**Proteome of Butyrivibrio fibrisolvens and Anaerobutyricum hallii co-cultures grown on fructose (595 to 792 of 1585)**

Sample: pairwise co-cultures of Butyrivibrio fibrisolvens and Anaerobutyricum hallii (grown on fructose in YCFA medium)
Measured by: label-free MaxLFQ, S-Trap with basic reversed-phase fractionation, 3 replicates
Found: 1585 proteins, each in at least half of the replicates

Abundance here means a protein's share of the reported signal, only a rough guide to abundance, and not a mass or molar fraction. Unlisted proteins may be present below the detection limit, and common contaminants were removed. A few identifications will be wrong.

595. WP_096238916.1 (serine--tRNA ligase) from Anaerobutyricum hallii: 280 ppm
596. SHH94768.1 (prepilin-type N-terminal cleavage/methylation domain-containing protein): 280 ppm
597. SHI22836.1 (3-isopropylmalate/(R)-2-methylmalate dehydratase large subunit): 280 ppm
598. SHI92452.1 (hypothetical protein SAMN02745229_03847): 270 ppm
599. SHH47599.1 (phosphate:acyl-[acyl carrier protein] acyltransferase): 270 ppm
600. SHH45879.1 (simple sugar transport system ATP-binding protein): 270 ppm
601. SHI24356.1 (isocitrate dehydrogenase (NADP)): 270 ppm
602. SHJ01108.1 (hypothetical protein SAMN02745229_03969): 270 ppm
603. SHH43070.1 (NAD+ synthase): 270 ppm
604. WP_021907914.1 (adenylosuccinate lyase) from Anaerobutyricum hallii: 270 ppm
605. SHI36380.1 (pyrroline-5-carboxylate reductase): 270 ppm
606. SHH13877.1 (Protein of unknown function): 270 ppm
607. WP_096239081.1 (phospho-sugar mutase) from Anaerobutyricum hallii: 270 ppm
608. SHI25865.1 (histidine triad (HIT) family protein): 270 ppm
609. SHH55143.1 (TldD protein): 270 ppm
610. SHH88659.1 (tRNA-2-methylthio-N6-dimethylallyladenosine synthase): 270 ppm
611. SHH13802.1 (glycerol-3-phosphate dehydrogenase): 270 ppm
612. SHH41145.1 (manganese-dependent inorganic pyrophosphatase): 270 ppm
613. SHH68108.1 (aminotransferase): 270 ppm
614. SHI62379.1 (zinc-ribbon domain-containing protein): 260 ppm
615. SHI59363.1 (peptide chain release factor 3): 260 ppm
616. SHH68075.1 (3'-5' exoribonuclease): 260 ppm
617. SHH47120.1 (large conductance mechanosensitive channel): 260 ppm
618. SHI34729.1 (Cell fate regulator YaaT, PSP1 superfamily (controls sporulation, competence, biofilm development)): 260 ppm
619. WP_096238934.1 (cytidylate kinase-like family protein) from Anaerobutyricum hallii: 260 ppm, seen in 2 of 3
620. WP_096240414.1 (30S ribosomal protein S20) from Anaerobutyricum hallii: 260 ppm
621. SHH02806.1 (1,4-alpha-glucan branching enzyme): 260 ppm
622. SHH68784.1 (pantoate--beta-alanine ligase): 260 ppm
623. SHH82864.1 (DNA-directed RNA polymerase, subunit RPC12/RpoP, contains C4-type Zn-finger): 260 ppm
624. SHI49958.1 (Nitroreductase): 260 ppm
625. SHH41887.1 (orotate phosphoribosyltransferase): 260 ppm
626. SHI23347.1 (nicotinate-nucleotide adenylyltransferase): 260 ppm
627. SHH70512.1 (L-arabinose isomerase): 260 ppm
628. SHI46116.1 (D-methionine transport system ATP-binding protein): 250 ppm
629. SHI15118.1 (CoA-substrate-specific enzyme activase, putative): 250 ppm
630. SHI80460.1 (putative ABC transport system ATP-binding protein): 250 ppm
631. SHI38896.1 (thymidylate synthase): 250 ppm
632. WP_096239596.1 (alanine--tRNA ligase) from Anaerobutyricum hallii: 250 ppm
633. SHH94261.1 (TIGR00255 family protein): 250 ppm
634. SHI56946.1 (PhoH-like ATPase): 250 ppm
635. SHI17574.1 (ribosomal-protein-alanine acetyltransferase/tRNA threonylcarbamoyl adenosine modification protein YeaZ,TIGR03725): 250 ppm
636. SHH88281.1 (Uncharacterized conserved protein, contains FIST_N domain): 250 ppm, seen in 2 of 3
637. SHI93735.1 (ABC-type sugar transport system, permease component): 250 ppm
638. SHI29196.1 (transcriptional regulator, BadM/Rrf2 family): 250 ppm
639. SHI19994.1 (glucuronate isomerase): 250 ppm
640. SHH70028.1 (RNA polymerase sigma-70 factor, ECF subfamily): 250 ppm
641. SHI46371.1 (orotate phosphoribosyltransferase): 250 ppm
642. SHI95495.1 (amidophosphoribosyltransferase): 250 ppm
643. WP_096241283.1 (phosphate acetyltransferase) from Anaerobutyricum hallii: 250 ppm
644. SHI77667.1 (acetolactate synthase, small subunit): 250 ppm
645. SHI96814.1 (chromosome partitioning protein): 250 ppm
646. SHI84869.1 (electron transport complex protein RnfE): 240 ppm, seen in 2 of 3
647. SHI70834.1 (multiple sugar transport system permease protein): 240 ppm
648. SHI03957.1 (ABC-type multidrug transport system, ATPase and permease component): 240 ppm
649. SHI26310.1 (hypothetical protein SAMN02745229_02554): 240 ppm
650. SHI73367.1 (formate/nitrite transporter): 240 ppm, seen in 2 of 3
651. SHI20589.1 (putative protease): 240 ppm
652. SHH94327.1 (ribosomal protein S12 methylthiotransferase): 240 ppm
653. SHH87993.1 (cell division protease FtsH): 240 ppm
654. SHI53666.1 (F-type H+-transporting ATPase subunit epsilon): 240 ppm
655. SHI11899.1 (uridine kinase): 240 ppm
656. WP_096239363.1 (ATP-dependent Clp endopeptidase proteolytic subunit ClpP) from Anaerobutyricum hallii: 240 ppm
657. SHH85822.1 (Lysophospholipase L1): 240 ppm
658. SHH41036.1 (ribonucrease Y): 240 ppm
659. SHI25149.1 (hypothetical protein SAMN02745229_02405): 240 ppm
660. SHH68480.1 (galactokinase): 240 ppm
661. SHH89006.1 (cell division inhibitor SepF): 240 ppm
662. SHI11967.1 (protein of unknown function): 240 ppm
663. WP_096241217.1 (cysteine desulfurase NifS) from Anaerobutyricum hallii: 240 ppm
664. SHJ07178.1 (Nitroreductase): 240 ppm
665. SHI12961.1 (hydrogenase expression/formation protein HypE): 240 ppm
666. SHH70846.1 (ATP-dependent Clp protease ATP-binding subunit ClpX): 240 ppm
667. SHI21763.1 (enolase): 240 ppm
668. SHI10847.1 (Threonine dehydrogenase): 230 ppm
669. SHH52618.1 (transcriptional regulator, DeoR family): 230 ppm
670. SHI03810.1 (dTDP-4-amino-4,6-dideoxygalactose transaminase): 230 ppm
671. SHI47381.1 (carbamoyl-phosphate synthase large subunit): 230 ppm
672. SHI29034.1 (methionyl aminopeptidase): 230 ppm
673. SHH04414.1 (alpha-N-arabinofuranosidase): 230 ppm
674. WP_096239564.1 (elongation factor G) from Anaerobutyricum hallii: 230 ppm
675. SHI23204.1 (ATP phosphoribosyltransferase): 230 ppm
676. SHI28593.1 (ATPase family associated with various cellular activities (AAA)): 230 ppm
677. SHH13842.1 (cystathione beta-lyase): 230 ppm
678. SHI47113.1 (Glycosidase): 230 ppm
679. SHH01657.1 (Uncharacterized protein, UPF0371 family): 230 ppm
680. SHI31071.1 (dTDP-4-amino-4,6-dideoxygalactose transaminase): 230 ppm
681. SHI45374.1 (hypothetical protein SAMN02745229_03103): 230 ppm
682. SHH45756.1 (MacB-like periplasmic core domain): 230 ppm
683. SHI97392.1 (hypothetical protein SAMN02745229_03921, partial): 230 ppm
684. SHI35566.1 (hypothetical protein SAMN02745229_02957): 230 ppm
685. SHI13530.1 (Helix-turn-helix): 230 ppm
686. SHI20371.1 (GDPmannose 4,6-dehydratase): 230 ppm
687. SHI42133.1 (oligopeptide transport system substrate-binding protein): 230 ppm
688. SHI11792.1 (RNA polymerase primary sigma factor): 230 ppm
689. SHI15155.1 (DNA ligase (NAD+)): 230 ppm
690. SHH85202.1 (fructokinase): 230 ppm
691. SHI45981.1 (Sugar kinase of the NBD/HSP70 family, may contain an N-terminal HTH domain): 230 ppm
692. SHI20481.1 (excinuclease ABC subunit A): 220 ppm
693. WP_096239729.1 (2-hydroxyacyl-CoA dehydratase) from Anaerobutyricum hallii: 220 ppm
694. SHI15689.1 (DNA topoisomerase-1): 220 ppm
695. SHH88752.1 (Cystathionine beta-lyase family protein involved in aluminum resistance): 220 ppm
696. SHH94044.1 (probable phosphoglycerate mutase): 220 ppm, seen in 2 of 3
697. SHI25432.1 (argininosuccinate synthase): 220 ppm
698. SHI21850.1 (Endo-1,4-beta-xylanase, GH35 family): 220 ppm
699. SHI22488.1 (hypothetical protein SAMN02745229_02192): 220 ppm
700. SHI23218.1 (imidazoleglycerol-phosphate dehydratase): 220 ppm
701. SHI03064.1 (Glycosyl transferase family 2): 220 ppm
702. SHH68137.1 (DNA-binding transcriptional regulator, Lrp family): 220 ppm
703. SHH92926.1 (Methyltransferase domain-containing protein): 220 ppm
704. SHH88914.1 (methylglyoxal synthase): 220 ppm
705. SHI25540.1 (glycine hydroxymethyltransferase): 220 ppm
706. SHI18379.1 (simple sugar transport system substrate-binding protein): 220 ppm
707. SHJ05383.1 (SCP-2 sterol transfer family protein): 220 ppm
708. SHI03517.1 (hypothetical protein SAMN02745229_01335): 220 ppm
709. SHI23363.1 (ribosome-associated protein): 210 ppm
710. SHI15275.1 (hypothetical protein SAMN02745229_01689): 210 ppm
711. SHI25453.1 (glutamate N-acetyltransferase): 210 ppm
712. SHI90616.1 (uridine kinase): 210 ppm
713. WP_096238873.1 (methionine--tRNA ligase) from Anaerobutyricum hallii: 210 ppm
714. SHI24461.1 (indolepyruvate ferredoxin oxidoreductase beta subunit): 210 ppm
715. SHH67574.1 (anti-sigma B factor antagonist): 210 ppm, seen in 2 of 3
716. SHH41921.1 (hypothetical protein SAMN02745229_00397): 210 ppm
717. SHI46663.1 (Uncharacterized conserved protein YgiM, contains N-terminal SH3 domain, DUF1202 family): 210 ppm
718. SHI94539.1 (amino acid adenylation domain-containing protein): 210 ppm
719. SHI97882.1 (penicillin-binding protein 1A): 210 ppm
720. SHI85400.1 (Putative negative regulator of RcsB-dependent stress response): 210 ppm
721. SHI47562.1 (Cd2+/Zn2+-exporting ATPase): 210 ppm
722. SHJ10340.1 (ATP-binding cassette, subfamily B): 210 ppm
723. WP_096239402.1 (acetate kinase) from Anaerobutyricum hallii: 210 ppm
724. SHI69635.1 (starch phosphorylase): 210 ppm
725. WP_096239812.1 (FprA family A-type flavoprotein) from Anaerobutyricum hallii: 210 ppm
726. SHI02979.1 (radical SAM additional 4Fe4S-binding SPASM domain-containing protein): 210 ppm
727. WP_096239177.1 (diaminopimelate dehydrogenase) from Anaerobutyricum hallii: 210 ppm
728. SHI88619.1 (UDP-N-acetylglucosamine 2-epimerase (non-hydrolysing)): 210 ppm
729. SHI42343.1 (oligopeptide transport system ATP-binding protein): 210 ppm
730. SHI72592.1 (thioredoxin reductase (NADPH)): 200 ppm
731. WP_096239679.1 (amino acid ABC transporter ATP-binding protein) from Anaerobutyricum hallii: 200 ppm
732. SHI23224.1 (phosphoribosyl-ATP pyrophosphatase /phosphoribosyl-AMP cyclohydrolase): 200 ppm
733. SHI82930.1 (Glycosyl hydrolases family 43): 200 ppm
734. SHI32436.1 (ABC-type multidrug transport system, ATPase and permease component): 200 ppm
735. WP_096239185.1 (ABC transporter substrate-binding protein) from Anaerobutyricum hallii: 200 ppm
736. SHI25965.1 (hypothetical protein SAMN02745229_02497): 200 ppm
737. SHH41855.1 (magnesium transporter): 200 ppm
738. SHI15672.1 (transcriptional pleiotropic repressor): 200 ppm
739. SHH14371.1 (phosphopantothenoylcysteine decarboxylase / phosphopantothenate--cysteine ligase): 200 ppm
740. SHH47765.1 (fused signal recognition particle receptor): 200 ppm
741. SHI82102.1 (ribose transport system ATP-binding protein): 200 ppm
742. SHI38613.1 (haloacid dehalogenase-like hydrolase): 200 ppm
743. SHI10877.1 (hypothetical protein SAMN02745229_01451): 200 ppm
744. SHI11573.1 (dipeptidase D): 200 ppm
745. SHI26166.1 (hypothetical protein SAMN02745229_02534): 200 ppm
746. SHI28314.1 (Methyltransferase domain-containing protein): 200 ppm
747. SHI71044.1 (methylthioribose-1-phosphate isomerase): 200 ppm
748. SHI35931.1 (beta-glucosidase): 200 ppm
749. SHH12016.1 (hypothetical protein SAMN02745229_00279): 200 ppm
750. WP_096240715.1 (oxaloacetate decarboxylase subunit alpha) from Anaerobutyricum hallii: 200 ppm
751. SHI23010.1 (cell division protein ZapA): 200 ppm
752. SHH45174.1 (L-ascorbate metabolism protein UlaG, beta-lactamase superfamily): 200 ppm
753. SHH89033.1 (3-dehydroquinate synthase): 200 ppm
754. SHJ04735.1 (glutamate-5-semialdehyde dehydrogenase): 200 ppm
755. SHI21789.1 (GDSL-like Lipase/Acylhydrolase family protein): 200 ppm
756. SHI77702.1 (zinc-ribbon domain-containing protein): 190 ppm
757. SHH41264.1 (DNA-binding response regulator, LytR/AlgR family): 190 ppm
758. SHI26302.1 (hypothetical protein SAMN02745229_02553): 190 ppm
759. SHI03892.1 (dTDP-4-amino-4,6-dideoxygalactose transaminase): 190 ppm
760. SHH55648.1 (beta-glucosidase): 190 ppm
761. SHI31401.1 (UDP-glucuronate 4-epimerase): 190 ppm
762. SHI45658.1 (TIGR01440 family protein): 190 ppm, seen in 2 of 3
763. SHI24512.1 (phenylalanyl-tRNA synthetase, alpha subunit): 190 ppm
764. SHH42285.1 (Uncharacterized conserved protein, DUF1015 family): 190 ppm
765. SHH94402.1 (carbamoyl-phosphate synthase large subunit): 190 ppm
766. WP_096241298.1 (hypothetical protein) from Anaerobutyricum hallii: 190 ppm
767. SHI20620.1 (ribonuclease J): 190 ppm
768. SHH85878.1 (Beta-xylosidase): 190 ppm
769. SHH44155.1 (Radical SAM superfamily enzyme, MoaA/NifB/PqqE/SkfB family): 190 ppm
770. SHI18369.1 (simple sugar transport system ATP-binding protein): 190 ppm
771. SHH90525.1 (Polysaccharide deacetylase): 190 ppm
772. SHI55519.1 (Ig-like domain (group 3)): 190 ppm
773. SHI23138.1 (DNA gyrase subunit A): 190 ppm
774. SHI25876.1 (SCP-2 sterol transfer family protein): 190 ppm
775. SHI03554.1 (UDP-4-amino-4-deoxy-L-arabinose formyltransferase / UDP-glucuronic acid dehydrogenase (UDP-4-keto-hexauronic acid decarboxylating)): 190 ppm
776. SHH82384.1 (cyclase): 190 ppm
777. SHI26160.1 (beta-galactosidase): 190 ppm
778. SHI18610.1 (methyl-accepting chemotaxis protein): 190 ppm
779. SHI49544.1 (acetyl-CoA carboxylase carboxyl transferase subunit beta): 190 ppm
780. SHI04511.1 (dCMP deaminase): 190 ppm
781. SHH67518.1 (endoglucanase): 190 ppm
782. SHH93109.1 (hypothetical protein SAMN02745229_01207): 190 ppm
783. SHJ01426.1 (polar amino acid transport system ATP-binding protein): 190 ppm
784. WP_096240864.1 (hydratase) from Anaerobutyricum hallii: 190 ppm
785. SHI31646.1 (UDP-4-amino-4,6-dideoxy-N-acetyl-beta-L-altrosamine transaminase): 190 ppm
786. WP_096239070.1 (PTS transporter subunit EIIA) from Anaerobutyricum hallii: 190 ppm
787. SHH14251.1 (hypothetical protein SAMN02745229_00341): 190 ppm
788. SHI15396.1 (flagellar biosynthesis protein FlhF): 190 ppm
789. SHI93783.1 (multiple sugar transport system permease protein): 190 ppm
790. WP_021908014.1 (peptide deformylase) from Anaerobutyricum hallii: 180 ppm
791. SHH85041.1 (LacI family transcriptional regulator): 180 ppm
792. SHJ04655.1 (Transglutaminase-like superfamily protein): 180 ppm